Title: Zea mays ZEAMMB73_Zm00001d041550 Heat shock 70 kDa protein 3

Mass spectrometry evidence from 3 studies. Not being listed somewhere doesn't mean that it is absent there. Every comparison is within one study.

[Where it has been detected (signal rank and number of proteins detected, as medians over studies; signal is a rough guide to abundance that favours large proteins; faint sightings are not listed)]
- embryo — #48 of 1700 (1 study)
- root (Zea mays with Herbaspirillum seropedicae) — #87 of 1000 (1 study)
- callus — #140 of 1400 (1 study)
- leaf — #390 of 1700 (1 study)

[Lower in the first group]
- callus induced in culture from immature zygotic embryos of maize Tuxpeño VS-535 vs immature zygotic embryos of maize Tuxpeño VS-535; callus induced from immature embryo (one month) vs immature embryo: 1.7-fold (n=3)